== NCU07719 (isopentenyl-diphosphate Delta-isomerase) in Neurospora crassa ==

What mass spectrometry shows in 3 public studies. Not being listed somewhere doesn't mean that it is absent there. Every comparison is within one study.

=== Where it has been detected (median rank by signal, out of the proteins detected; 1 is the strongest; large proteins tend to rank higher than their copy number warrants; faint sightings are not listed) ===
- cultured cells: #740 of 3200 (2 studies, 560 to 920)
- conidia: #840 of 3600 (1 study)
- mycelium: #870 of 3600 (1 study)